== Bos taurus 1-phosphatidylinositol 4,5-bisphosphate phosphodiesterase gamma (PLCG2) ==

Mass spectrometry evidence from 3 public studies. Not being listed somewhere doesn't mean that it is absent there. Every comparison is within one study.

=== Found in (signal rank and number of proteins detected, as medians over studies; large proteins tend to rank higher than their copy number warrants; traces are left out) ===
  kidney	rank 1800 of 5200 (1 study)
  testis	rank 1700 of 4400 (1 study)
  submandibular gland	rank 1800 of 3100 (1 study)